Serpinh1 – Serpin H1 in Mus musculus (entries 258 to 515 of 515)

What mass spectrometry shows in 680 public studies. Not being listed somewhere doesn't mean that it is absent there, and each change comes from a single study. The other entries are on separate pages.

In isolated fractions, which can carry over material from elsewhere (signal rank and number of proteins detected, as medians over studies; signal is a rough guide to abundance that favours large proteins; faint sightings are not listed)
  pancreas, soluble fraction  no. 49 of 4000 (1 study)
  bone marrow, membranes  no. 75 of 8900 (1 study)
  hepatic stellate cells, membranes  no. 54 of 3900 (1 study)
  embryonic fibroblasts, cell surface  no. 28 of 970 (2 studies, 20 to 36)
  fibroblasts, culture medium  no. 42 of 1900 (2 studies, 41 to 43)
  dermal fibroblasts, culture medium  no. 34 of 1200 (2 studies, 23 to 45)
  C2C12 cells, cytoplasm  no. 89 of 6900 (1 study)
  lung, nuclear extract  no. 94 of 7400 (1 study)
  MC38 cells, culture medium  no. 47 of 1800 (1 study)
  E0771 LM2 cells, plasma membrane  no. 66 of 3300 (1 study)
  hepatic stellate cells, cytosol  no. 65 of 3100 (1 study)
  mesothelial cells, membranes  no. 120 of 6000 (1 study)
  brain microvessels, microvascular fragments  no. 150 of 9100 (1 study)
  adipocytes, extracellular vesicles  no. 65 of 1800 (1 study)
  tail tendon, soluble fraction  no. 79 of 2600 (1 study)
  dermal fibroblasts, extracellular matrix  no. 19 of 110 (1 study)
  small intestinal epithelial cells, membranes  no. 150 of 6400 (1 study)
  embryonic fibroblasts, culture medium  no. 89 of 2300 (2 studies, 33 to 140)
  dental epithelium, nucleus  no. 88 of 2000 (1 study)
  placenta, extracellular vesicles  no. 71 of 1200 (1 study)
  brown adipocytes, mitochondria  no. 130 of 3200 (1 study)
  B16-F10 cells, protein aggregates  no. 94 of 1400 (1 study)
  frontal cortex, synaptosomes  no. 150 of 3000 (1 study)
  gonadal white adipocytes, culture medium  no. 230 of 6900 (1 study)
  astrocytes, culture medium  no. 170 of 3400 (1 study)
  brain endothelial cells, culture medium  no. 130 of 2000 (1 study)
  tail tendon, high salt/SDS extract  no. 100 of 1100 (1 study)
  iKras PDAC cells, OOPS organic phase  no. 160 of 2600 (1 study)
  embryonic fibroblasts, chromatin gradient fraction 5  no. 83 of 570 (1 study)
  MC3T3-E1 osteoblasts, extracellular vesicles  no. 92 of 650 (1 study)
  lung, extracellular vesicles  no. 190 of 2600 (1 study)
  lung, insoluble fraction  no. 170 of 2000 (1 study)
  heart, decellularized extracellular matrix  no. 200 of 2600 (1 study)
  pancreas, extracellular matrix-enriched fraction  no. 140 of 1200 (1 study)
  embryonic fibroblasts, chromatin gradient fraction 4  no. 180 of 1900 (1 study)
  embryonic fibroblasts, cytoplasm  no. 180 of 2000 (1 study)
  spleen, integral membranes  no. 200 of 2200 (1 study)
  heart left ventricle, soluble fraction  no. 270 of 3800 (1 study)
  kidney, nuclear extract  no. 370 of 7200 (1 study)
  9091 pancreatic cancer cells, culture medium  no. 240 of 2700 (1 study)
  pancreatic ductal adenocarcinoma cells, integrin adhesion complexes  no. 95 of 420 (1 study)
  iKras PDAC cells, RNA-bound proteins (OOPS interface)  no. 220 of 2200 (1 study)
  3T3-J2 fibroblasts, culture medium  no. 150 of 1100 (1 study)
  lung, soluble fraction  no. 210 of 1900 (1 study)
  urinary bladder, integral membranes  no. 220 of 1800 (1 study)
  early differentiated embryonic stem cells, chromatin  no. 350 of 4200 (1 study)
  embryonic fibroblasts, chromatin gradient fraction 3  no. 170 of 990 (1 study)
  brown adipose tissue, mitochondria  no. 210 of 1300 (4 studies, 150 to 380)
  kidney, extracted fraction  no. 280 of 2300 (1 study)
  cancer-associated fibroblasts, culture medium  no. 350 of 3400 (1 study)
  lung, integral membranes  no. 280 of 2200 (1 study)
  embryonic fibroblasts, chromatin gradient fraction 2  no. 270 of 1900 (1 study)
  heart, mitochondria  no. 260 of 1700 (5 studies, 170 to 600)
  small intestinal epithelial cells, cytosol  no. 460 of 4900 (1 study)
  heart, membranes  no. 440 of 3800 (2 studies, 190 to 680)
  epiblast stem cells, chromatin  no. 450 of 4000 (1 study)
  prostate dorsolateral lobe, extracellular matrix  no. 250 of 1200 (1 study)
  B16-F10 cells, extracellular vesicles  no. 280 of 1400 (2 studies, 240 to 310)
  Melan-A cells, extracellular vesicles  no. 210 of 830 (1 study)
  stem cells, chromatin  no. 500 of 4600 (1 study)
  cortical neurons, membranes  no. 330 of 1900 (1 study)
  embryonic stem cells, cell surface  no. 240 of 1000 (1 study)
  embryonic stem cells, cytosol  no. 450 of 3300 (1 study)
  C2C12 myotubes, culture medium  no. 270 of 1200 (1 study)
  Tm1 cells, culture medium  no. 240 of 940 (1 study)
  cortical cultures, culture medium (Mus musculus with Human alphaherpesvirus 1)  no. 400 of 2600 (1 study)
  skeletal muscle, insoluble fraction  no. 340 of 1800 (1 study)
  heart, integral membranes  no. 280 of 1100 (1 study)
  SCLC cells, extracellular vesicles  no. 410 of 2300 (1 study)
  8661 pancreatic cancer cells, culture medium  no. 450 of 2600 (1 study)
  cortical cultures, culture medium  no. 450 of 2500 (1 study)
  C2C12 cells, nucleus  no. 700 of 5800 (1 study)
  cultured cancer cell lines, extracellular vesicles  no. 340 of 1400 (1 study)
  skeletal muscle, myofibrillar fraction  no. 310 of 1100 (1 study)
  bone marrow, cytoplasm  no. 870 of 8000 (1 study)
  B16-F1R2 cells, extracellular vesicles  no. 410 of 1500 (1 study)
  MC3T3-E1 cells, matrix vesicles  no. 440 of 1600 (1 study)
  mesothelial cells, cytosol  no. 750 of 4200 (1 study)
  liver, nuclear extract  no. 960 of 6500 (1 study)
  intestine, integral membranes  no. 520 of 1900 (1 study)
  embryonic stem cells, nucleus  no. 740 of 3600 (2 studies, 640 to 840)
  skeletal muscle, soluble fraction  no. 690 of 3100 (1 study)
  embryonic stem cells, nuclear extract  no. 670 of 2700 (1 study)
  dermal microvascular endothelial cells, extracellular vesicles  no. 830 of 3300 (1 study)
  pancreatic cancer cells, culture medium  no. 790 of 2800 (1 study)
  embryonic stem cells, mitotic chromosomes  no. 850 of 3100 (1 study)
  bone marrow neutrophils, neutrophil extracellular traps (Mus musculus with SFTS virus)  no. 1200 of 4200 (1 study)
  cerebral cortex, synaptoneurosomes  no. 2200 of 8600 (1 study)

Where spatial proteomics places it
  endoplasmic reticulum  cortical neurons, primary neurons, kidney, liver, tibialis anterior muscle
  endoplasmic reticulum and golgi apparatus  E14TG2a cells

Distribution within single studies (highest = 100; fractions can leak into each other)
  mesangial cells 100, glomerular endothelial cells 74, podocytes 31
  kidney 100, liver 36, brain 24
  lung 100, kidney 84, spleen 3
  tendon 100, muscle-tendon junction 91, skeletal muscle 46
  kidney 100, liver 51, brain 47
  subcutaneous white adipose tissue 100, gonadal adipose tissue 71, lung 44, stomach 40, down to brain 4
  sciatic nerve 100, paw skin 91, dorsal root ganglion 46, dorsal spinal cord 7
  fractions of neural stem cells: nucleus 100, whole 76, cytosol 30
  septum 100, cerebellum 71, olfactory bulb 51, striatum 46, down to frontal cortex 28
  fractions of 4T1 cells: motile vesicles 100, blebbisomes 24, 2800 g pellet 18, large extracellular vesicles 10, down to small extracellular vesicles 2

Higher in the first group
  low-quality vs standard-quality feeder layer, medium at 6 h [conditioned medium of lethally irradiated mouse 3T3-J2 fibroblast feeder cells]: 4.2-fold (n=3)
  obese vs lean mice, ultracentrifugation-isolated AdEVs [adipocyte-derived extracellular vesicles from epididymal white adipose tissue of male C57BL/6J mice, isolated by ultracentrifugation]: 4.1-fold (n=4)
  obese vs lean mice, SEC-isolated AdEVs [adipocyte-derived extracellular vesicles from epididymal white adipose tissue of male C57BL/6J mice, isolated by size-exclusion chromatography]: 4.7-fold (n=4)
  high-fat diet vs normal chow diet [aorta arch of adult male Ldlr-/- mice]: 1.6-fold (n=5)
  angiotensin II infusion vs saline [aorta segments of adult male Apoe-/- mice]: 3.1-fold (n=48)
  angiotensin II infusion vs saline [aorta segments of adult male Ldlr-/- mice]: 2.5-fold (n=48)
  blastocyst vs full-grown oocyte [blastocysts from C57BL/6J female x PWK/PhJ male mice, cultured in vitro from 8-cell embryos vs full-grown oocytes of C57BL/6J female mice]: 3.7-fold (n=2)
  Compound 27 Elovl1 inhibitor (5 days) vs vehicle [cytoplasmic fraction of bone marrow cells from INR leukemic mice co-cultured with bone marrow endothelial cells]: 1.9-fold (n=3)
  Compound 27 Elovl1 inhibitor (7 days) vs vehicle [membrane fraction of bone marrow cells from INR leukemic mice co-cultured with bone marrow endothelial cells]: 2.3-fold (n=3)
  Emc3 knockout vs floxed control [brown adipose tissue of mice]: 1.5-fold (n=3)
  unstable plaque vs healthy plaque-free artery [carotid artery and aortic vessel segments of ApoE-/- C57BL/6J mice on a high-fat diet after tandem stenosis surgery]: 2.8-fold (n=8)
  CD3/CD28 activation for 24 h vs non-stimulated, empty vector [primary CD4+ T cells from mice transduced with an empty vector]: 1.5-fold (n=4)
  neonatal vs normal-hearing adult [cochleae of male BALB/c mice vs cochleae of adult male BALB/c mice]: 2.7-fold (n=3)
  DSS-induced colitis vs healthy control [colon of adult C57BL/6 mice]: 1.7-fold (n=2)
  DSS colitis day 10 vs healthy [decellularized extracellular matrix of colon from mice]: 2.7-fold (n=5)
  DSS colitis day 80 vs healthy [decellularized extracellular matrix of colon from mice]: 3.8-fold (n=5)
  C. rodentium-attached vs non-attached cells, wild-type infection at 6 dpi [EpCAM+ colonic epithelial cells sorted from distal colon of C57BL/6 mice]: 1.8-fold (n=3)
  C. rodentium-attached vs non-attached cells, CRM12 infection at 6 dpi [EpCAM+ colonic epithelial cells sorted from distal colon of C57BL/6 mice]: 2.4-fold (n=3)
  lysolecithin lesion at 7 dpi vs no injection [corpus callosum of mice]: 2.7-fold (n=4)
  lysolecithin lesion at 14 dpi vs no injection [corpus callosum of mice]: 2.5-fold (n=5)
  Beng50 vs untreated, wild-type cells [cultured mouse cells with wild-type ZNG1]: 1.6-fold (n=4)
  treated vs untreated [distal colon of mice]: 1.5-fold (n=8)
  CYLD-deficient vs wild-type, day 3 of reprogramming [mouse embryonic fibroblasts and early iPSC colonies during reprogramming with Yamanaka factors]: 1.7-fold (n=3)
  serum/LIF steady state vs 2iL ground state [mouse E14Tg2a embryonic stem cells]: 7.9-fold (n=3)
  epiblast-like stem cells (72 h) vs 2iL ground state [mouse E14Tg2a embryonic stem cells]: 1.6-fold (n=3)
  2iL to serum/LIF for 1 day vs 2iL [mouse E14Tg2a embryonic stem cells]: 1.6-fold (n=3)
  2iL to serum/LIF for 3 days vs 2iL [mouse E14Tg2a embryonic stem cells]: 1.5-fold (n=3)
  2iL to serum/LIF for 7 days vs 2iL [mouse E14Tg2a embryonic stem cells]: 6.4-fold (n=3)
  Ctu1 knockout vs control, both DMSO [mouse EPP2 pancreatic cancer cells with doxycycline-induced Cas9]: 1.6-fold (n=5)
  Elp3 knockout vs control, both DMSO [mouse EPP2 pancreatic cancer cells with doxycycline-induced Cas9]: 1.8-fold (n=5)
  96 h vs 0 h [mouse embryonic stem cell-derived gastruloids]: 2.4-fold (n=3)
  120 h vs 0 h [mouse embryonic stem cell-derived gastruloids]: 3.5-fold (n=3)
  heterozygous Chchd10 mutant knock-in vs wild type [heart tissue of mice]: 1.4-fold (n=4)
  AAV wild-type Rbm20 vs PBS, in wild-type mice [hearts of mice]: 1.4-fold (n=4)
  7 weeks vs 5 weeks after Schistosoma mansoni infection [paraffin-embedded ileum of female C57BL/6 mice]: 3.9-fold (n=3)
  hymeglusin vs untreated control [mouse small intestinal organoids grown in culture]: 8.3-fold (n=3)
  differentiated enterocyte-like state (Wnt inhibition with IWP-2) vs crypt-like state (Wnt stimulation with CHIR99021) [mini-gut organoids grown from mouse Lgr5+ intestinal stem cells in Matrigel]: 1.6-fold (n=3)
  unilateral ureteral obstruction vs sham operation [kidney of adult mice]: 8.6-fold (n=5)
  ischemia-reperfusion injury vs sham, both on methionine-deprived diet [kidney of male mice]: 1.7-fold (n=3)
  liver-specific Uox knockout vs control [kidney of mice with hepatocyte-specific Uox deletion and control mice]: 2.1-fold (n=6)
  DEN-induced tumor vs saline-treated liver [mitochondria isolated from liver of adult C3H/HeJ mice]: 3-fold (n=8)
  DEN-induced tumor vs nontumor tissue of DEN-treated mice [mitochondria isolated from liver of adult C3H/HeJ mice]: 2-fold (n=9)
  hepatocyte-specific HyD-LIR-Venus expression (Alb-Cre) vs HyD-LIR flox/flox control without Cre [livers of 5-week-old HyD-LIR flox/flox mice]: 4.1-fold
  CDAHFD vs regular chow [liver of mice]: 1.9-fold (n=6)
  CCl4 vs olive oil control [liver of male C57BL/6 mice]: 3.5-fold (n=3)
  HPRT1 DsiRNA lipid nanoparticles vs no lipid nanoparticles, wild type [liver of mice]: 2-fold (n=3)
  hepatocyte Tsc1 knockout with RagA GTP vs wild type [livers of adult female mice after 24 h fasting]: 2.2-fold (n=4)
  advanced NASH (fibrotic) vs normal [liver of mice]: 3.3-fold (n=8)
  high-fat diet vs regular chow diet, 6 months [liver of Ldlr-deficient mice]: 3.6-fold (n=6)
  hepatocyte-specific Atg7 knockout vs control [cytoplasmic fraction of livers from 3-month-old C57BL/6 mice]: 5.1-fold
  hepatocyte Atg7 knockout with p62 S351A vs control [cytoplasmic fraction of livers from 3-month-old C57BL/6 mice]: 4.9-fold
  partial hepatectomy vs control [liver of mice]: 1.8-fold (n=7)
  fast food-mimicking diet vs low-fat diet, both at 22 °C for 24 weeks [liver of adult male mice]: 2.1-fold (n=6)
  high-fat diet vs normal chow diet [liver of mice]: 1.7-fold (n=8)
  Nedd4-2 conditional knockout vs control, both on vehicle food [lungs of adult mice with doxycycline-inducible Nedd4-2 deletion in lung epithelial cells and littermate controls]: 1.7-fold (n=8)
  bleomycin vs saline, in Vcan heterozygous mice [lung tissue of mice]: 2.3-fold (n=3)
  bleomycin (21 days) vs PBS, in wild type [lung of adult C57BL/6J mice]: 1.5-fold (n=3)
  lorlatinib vs DMSO [mouse lung tumor-derived cells expressing Eml4-Alk variant 1]: 8.4-fold (n=4)
  tirapazamine-resistant subline (kept in 5 µM tirapazamine) vs parental line [mouse MH22a hepatoma cells]: 1.6-fold (n=3)
  8F mini-oocytes (day 21) vs in vivo fully grown oocytes [oocyte-like cells (mini-oocytes) induced in culture from mouse embryonic stem cells vs fully grown oocytes collected from ovaries of mice]: 4.2-fold (n=3)
  postnatal day 15 vs day 10 [oocytes isolated from mouse ovaries]: quantified only in P15 (n=6)
  cerulein-induced acute pancreatitis vs sham [pancreas of mice]: 1.8-fold (n=6)
  beta-cell Vps41 knockout vs floxed control [pancreatic islets of female mice]: 3.1-fold (n=3)
  treated vs untreated [proximal colon of mice]: 1.9-fold (n=8)
  IFN-γ activation vs resting [phagosomes isolated from RAW264.7 mouse macrophages]: quantified only in IFN-γ (n=3)
  rd10 retinal degeneration vs wild type [retinas of young adult C57BL/6J mice raised in the dark until P28 then in cyclic light]: 2.2-fold (n=6)
  Pkp2 conditional knockout vs control [right ventricle of mice]: 1.6-fold (n=5)
  round spermatids vs late diplotene spermatocytes [sorted male germ cells from mouse testis]: 6-fold (n=3)
  high-fat diet vs control diet [subcutaneous white adipose tissue of adult male C57BL/6 mice]: 1.7-fold (n=6)
  smooth muscle-specific LRP1 knockout vs wild type [superior mesenteric artery of 14-week-old mice]: 2.5-fold (n=4)
  embryonic day 14.5 vs embryonic day 12.5 [laser-capture microdissected tail tendon bundles of C57BL/6 mouse embryos]: 1.9-fold (n=3)
  human aromatase overexpression (AROM+) vs wild type [testis of 11-month-old male mice]: 8.1-fold (n=3)
  NHWD870 (4 mg/kg, 3 weeks) vs untreated [testis of six-week-old male C57 mice]: 1.4-fold (n=3)
  high-fat diet vs control diet [visceral white adipose tissue of adult male C57BL/6 mice]: 2.2-fold (n=6)
  high-fat diet in low responders vs control diet [visceral white adipose tissue of adult male C57BL/6 mice]: 2.2-fold (n=6)

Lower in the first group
  trametinib plus nintedanib (3 days) vs untreated [secreted proteins in concentrated culture supernatant of mouse 9091 pancreatic cancer cells]: 1.8-fold (n=3)
  FOXO inhibitor vs none, both under mTOR inhibitor for 2 days [single pre-implantation mouse embryos]: 1.6-fold (n=5)
  FOXO inhibitor vs none, both under mTOR inhibitor for 5 days [single pre-implantation mouse embryos]: 2.6-fold (n=4)
  CPT1 inhibitor vs none, both under mTOR inhibitor for 5 days [single pre-implantation mouse embryos]: 2.3-fold (n=4)
  FOXO inhibitor vs none, both with L-carnitine under mTOR inhibitor for 5 days [single pre-implantation mouse embryos]: 3.3-fold (n=5)
  4 weeks vs 1 week of age [brain of C57BL/6J mice]: 2.9-fold (n=9)
  Pex2 knockout vs control [brainstem of 10-day-old mice]: 2.1-fold (n=5)
  Pex2 knockout vs control [cerebral cortex of 10-day-old mice]: 2-fold (n=5)
  ZNG1 mutant vs wild type, both with Beng50 [cultured mouse cells with mutant ZNG1 vs cultured mouse cells with wild-type ZNG1]: 1.7-fold (n=4)
  oxaliplatin (50 uM, 48 h) vs vehicle [cultured dorsal root ganglion explants of adult wild-type mice]: 1.6-fold (n=4)
  oxaliplatin (25 uM, 48 h) vs vehicle [cultured dorsal root ganglion explants of adult wild-type mice]: 1.6-fold (n=4)
  day 3 vs day 0 of reprogramming, wild-type [mouse embryonic fibroblasts and early iPSC colonies during reprogramming with Yamanaka factors]: 2.6-fold (n=3)
  day 3 vs day 0 of reprogramming, CYLD-deficient [mouse embryonic fibroblasts and early iPSC colonies during reprogramming with Yamanaka factors]: 1.6-fold (n=3)
  Clpp knockout plus Lonp1 knockdown vs control [immortalized mouse embryonic fibroblasts]: 1.6-fold (n=3)
  48 h of epiblast-like cell induction vs untreated [mouse embryonic stem cells (E14TG2a) differentiated towards epiblast-like cells]: 1.7-fold (n=4)
  XO vs XX wild type [female 1.8 XX mouse embryonic stem cells]: 2.1-fold (n=6)
  Becn1 knockout vs wild type, E14.5 [sorted Lin-Sca1+c-Kit+ hematopoietic stem and progenitor cells from E14.5 fetal liver of mice]: 18-fold (n=4)
  Becn1 knockout vs wild type, E16.5 [sorted Lin-Sca1+c-Kit+ hematopoietic stem and progenitor cells from E16.5 fetal liver of mice]: 11-fold (n=3)
  48 h vs 0 h [mouse embryonic stem cell-derived gastruloids]: 1.7-fold (n=3)
  medium from Atg7 knockout adipocytes vs medium from wild type adipocytes, both on high-fat diet [medium conditioned for 24 h by gonadal white adipose tissue adipocytes from high-fat-diet-fed mice]: 1.8-fold (n=4)
  treated vs untreated [ileum of mice]: 1.7-fold (n=8)
  wild-type Citrobacter rodentium infection vs uninfected [intestinal epithelial cells isolated from the colon of mice]: 1.5-fold (n=2)
  differentiated enterocyte-like state (Wnt inhibition with IWP-2) vs crypt-like state (Wnt stimulation with CHIR99021) [culture medium of mini-gut organoids grown from mouse Lgr5+ intestinal stem cells]: 2-fold (n=2)
  Coxiella burnetii infection vs uninfected [extracellular vesicles from J774 mouse macrophage cultures]: 1.6-fold
  4 weeks vs 1 week of age [kidney of C57BL/6J mice]: 4.2-fold (n=10)
  postnatal day 30 vs postnatal day 1, wild type [whole lenses of postnatal day 30 C57BL/6J mice vs whole lenses of postnatal day 1 C57BL/6J mice]: 1.4-fold (n=3)
  NPLC0393 vs no NPLC0393, both with CCl4 [liver of male C57BL/6 mice]: 2.1-fold (n=3)
  4 weeks vs 1 week of age [liver of C57BL/6J mice]: 2.3-fold (n=10)
  Suox knockout vs wild type [liver of mice]: 2.1-fold (n=5)
  lanifibranor (30 mg/kg, 21 days) vs vehicle [liver of female Lal-/- (lysosomal acid lipase-deficient) mice]: 2-fold (n=4)
  pirfenidone vs vehicle in Nedd4-2 conditional knockout mice [lungs of adult mice with doxycycline-inducible Nedd4-2 deletion in lung epithelial cells and littermate controls]: 1.7-fold (n=8)
  450 mOsm/l medium vs 350 mOsm/l control, both at 37 °C [quiescent primary lung fibroblasts from mice, grown to confluence in culture]: 1.6-fold (n=2)
  32 °C vs 37 °C, both in 350 mOsm/l medium [quiescent primary lung fibroblasts from mice, grown to confluence in culture]: 2-fold (n=2)
  E15.5 vs E14 [neocortex lysate of CD-1 mice]: 3.4-fold (n=3)
  P0 vs E17 [neocortex lysate of CD-1 mice]: 2.6-fold (n=3)
  Mettl9 knockout vs wild type [neural stem cells differentiated in culture from mouse E14 embryonic stem cells]: 2.7-fold (n=3)
  14-week-old vs 4-week-old females [paw skin (dermis and epidermis) of C57BL/6J mice]: 3.5-fold (n=4)
  24 h 2D culture of primary hepatocytes vs whole liver [primary hepatocytes isolated from liver of adult male C57BL/6NTac mice and 2D-cultured vs liver of adult male C57BL/6NTac mice]: 2.3-fold (n=8)
  14-week-old vs 4-week-old females [sciatic nerve of C57BL/6J mice]: 2.5-fold (n=3)
  old vs young [back skin of mice]: 2-fold (n=4)
  imiquimod with vehicle gel vs vehicle gel only [back skin of adult mice]: 2-fold (n=6)
  retinoic acid (36 h) vs untreated [in vitro cultured undifferentiated spermatogonia from mouse testis]: 1.6-fold (n=3)

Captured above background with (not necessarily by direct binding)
  FLNc d18-21 pull-down vs FLNc d1-3 pull-down [pull-downs with recombinant human FLNc domains from lysates of differentiated mouse C2 myotubes]: 10-fold (n=5)
  BirA*-Roquin-1 pull-down vs BirA* alone [streptavidin pull-downs of BirA*-fusion proximity labeling in mouse embryonic fibroblasts (MEFs)]: 2.8-fold (n=4)
  EU-labelled vs no-EU control, 0 h of NANOG degradation [EU-RNA click-chemistry pull-downs from mouse embryonic stem cells]: quantified only in EU 0 h (n=3)
  EU-labelled vs no-EU control, 2 h of NANOG degradation [EU-RNA click-chemistry pull-downs from mouse embryonic stem cells]: quantified only in EU 2 h (n=3)
  EU-labelled vs no-EU control, 6 h of NANOG degradation [EU-RNA click-chemistry pull-downs from mouse embryonic stem cells]: quantified only in EU 6 h (n=3)
  HDAC6 pull-down in wild-type vs HDAC6 knockout cells, both treated with cytochalasin D [anti-HDAC6 pull-downs from mouse fibroblast cells]: 3.3-fold (n=3)
  HDAC6 pull-down in wild-type vs HDAC6 knockout cells, both treated with MG132 [anti-HDAC6 pull-downs from mouse fibroblast cells]: 2.6-fold (n=3)
  anti-Yap IP vs IgG control IP [hearts of adult mice]: 3.4-fold (n=8)
  ECM enrichment vs non-enriched lysate [lung tissue of mice]: 2.2-fold (n=6, technical repeats)
  3XFLAG-TAZ pull-down vs 3XFLAG-Ruby pull-down [anti-FLAG pull-downs from conditionally immortalized mouse podocytes (hsMPs) expressing 3XFLAG-tagged protein]: quantified only in TAZ bait (n=5)
  B2 SINE 5' fragment RNA pull-down vs biotin-only pull-down [sciatic nerve axoplasm of mice, pulled down with biotinylated RNA]: 3.3-fold (n=3)
  B2 SINE 3' fragment RNA pull-down vs biotin-only pull-down [sciatic nerve axoplasm of mice, pulled down with biotinylated RNA]: 2.9-fold (n=3)

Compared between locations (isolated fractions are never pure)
  MoVes vs small EVs [extracellular vesicles from mouse 4T1 breast cancer cells]: 46-fold higher (n=3)
  MoVes vs large EVs [extracellular vesicles from mouse 4T1 breast cancer cells]: 8.8-fold higher (n=3)
  brain capillary fraction vs whole brain lysate [Mus musculus]: 11-fold higher (n=4)
  isolated brain endothelial cells vs full brain tissue [Mus musculus]: 13-fold higher (n=4)
  FnBPA5-positive vs FnBPA5-negative regions [Salmonella-infected cecal mucosa of adult C57BL/6 mice, laser-capture microdissected, day 3 after infection]: 3-fold higher (n=4)
  cerebellum vs frontal cortex [Mus musculus]: 2.4-fold higher (n=8)
  GFP-positive interneurons vs GFP-negative cells, both sham [Mus musculus]: 9-fold lower (n=6)
  dorsal spinal cord vs dorsal root ganglia [Mus musculus]: 7-fold lower (n=6)
  BFP-positive vs reporter-negative cells [FACS-sorted cells from mouse embryonic stem cell-derived gastruloids]: 2.8-fold lower (n=3)
  RFP-positive vs reporter-negative cells [FACS-sorted cells from mouse embryonic stem cell-derived gastruloids]: 1.6-fold higher (n=3)
  crypt region (Paneth cell-enriched) vs smooth muscle [laser-capture microdissected regions of mouse small intestine]: 2.3-fold lower (n=3)
  kidney vs brain [Mus musculus]: 4.1-fold higher (n=2)
  kidney vs brain [Mus musculus]: 2.1-fold higher (n=2)
  kidney vs liver, ZT4 [Mus musculus nuclear extract]: 3.1-fold higher (n=3)
  kidney vs liver, ZT7 [Mus musculus nuclear extract]: 1.7-fold higher (n=3)
  kidney vs liver, ZT10 [Mus musculus nuclear extract]: 3-fold higher (n=3)
  abscess vs cortex, 4 days post infection [Mus musculus]: 3-fold higher (n=3)
  left atrium vs left ventricle [heart tissue of mice]: 1.8-fold higher (n=3)
  pericentric heterochromatin vs whole nuclei, liver [Mus musculus liver]: quantified only in liver nuclei (n=3)
  lung vs liver, ZT7 [Mus musculus nuclear extract]: 9.4-fold higher (n=3)
  lung vs liver, ZT10 [Mus musculus nuclear extract]: 11-fold higher (n=3)
  nucleus vs cytosol [mouse neural stem cells]: 3.2-fold higher (n=4)
  pDC vs cDC1 [Mus musculus]: 10-fold higher (n=4)
  pDC vs cDC2 [Mus musculus]: 4.5-fold higher (n=4)
  podocytes vs endothelial cells [Mus musculus]: 2.4-fold lower (n=5)
  epithelial cell-enriched fraction vs whole jejunum tissue [Mus musculus]: 8.8-fold lower (n=9)
  tendon vs central muscle [soleus muscle of mice, dissected into parts]: 2.1-fold higher (n=4)

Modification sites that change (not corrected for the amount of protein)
  S377 phosphorylation (P19324): 450 mOsm/l medium vs 350 mOsm/l control, both at 37 °C [quiescent primary lung fibroblasts from mice, grown to confluence in culture]: 1.7-fold lower (n=2)
  S377 phosphorylation (P19324): 32 °C vs 37 °C, both in 350 mOsm/l medium [quiescent primary lung fibroblasts from mice, grown to confluence in culture]: 2.3-fold lower (n=2)